## Os01g0254000 protein (Os01g0254000), Oryza sativa [B9EV02]

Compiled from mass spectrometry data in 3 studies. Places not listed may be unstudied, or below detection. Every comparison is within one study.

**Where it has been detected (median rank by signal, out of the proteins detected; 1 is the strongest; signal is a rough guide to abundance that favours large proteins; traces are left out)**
- seed | #840 of 6000 (1 study)
- cultured cells | #500 of 1900 (1 study)
- leaf | #1900 of 7700 (2 studies, 1900 to 2000)

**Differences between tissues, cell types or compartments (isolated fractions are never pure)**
- seed vs leaf, in Oryza sativa: 3.1x higher (n=3)